## ptsA – Phosphotransferase enzyme IIA component PtsA, Bacillus subtilis

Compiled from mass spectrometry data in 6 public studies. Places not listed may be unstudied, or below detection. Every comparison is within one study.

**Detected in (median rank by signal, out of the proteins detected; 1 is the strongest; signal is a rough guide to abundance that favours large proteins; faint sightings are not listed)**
  pellicle biofilm [#690 of 2500 (1 study)]
  cultured cells [#710 of 1600 (5 studies, 390 to 860)]

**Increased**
  Bacillus subtilis PY79 wild-type cells | 3% ethanol (60 min) vs untreated | 3-fold (n=3)
  Bacillus subtilis PY79 cells with clean deletion of rsbRA-rsbS and all other stressosome components | 3% ethanol (60 min) vs untreated, in stressosome deletion strain | 2.8-fold (n=3)
  Bacillus subtilis PY79 cells with stop codons in rsbRA and rsbS and deletion of other stressosome components | 3% ethanol (60 min) vs untreated, in rsbRA/rsbS stop-codon strain | 2.1-fold (n=3)
  Bacillus subtilis 168 cells grown in LB | transition phase vs late exponential phase, (p)ppGpp0 mutant | 2.2-fold (n=4)